# Envoplakin a (evpla), Danio rerio

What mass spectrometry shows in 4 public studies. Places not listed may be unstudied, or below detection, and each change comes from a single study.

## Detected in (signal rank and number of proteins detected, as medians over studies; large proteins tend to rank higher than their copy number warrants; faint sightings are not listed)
- sperm	no. 150 of 4700 (1 study)
- larval trunk	no. 350 of 5700 (1 study)
- eye	no. 1600 of 2700 (1 study)
- atrium	no. 2300 of 5300 (1 study)
- ventricle	no. 2600 of 5000 (1 study)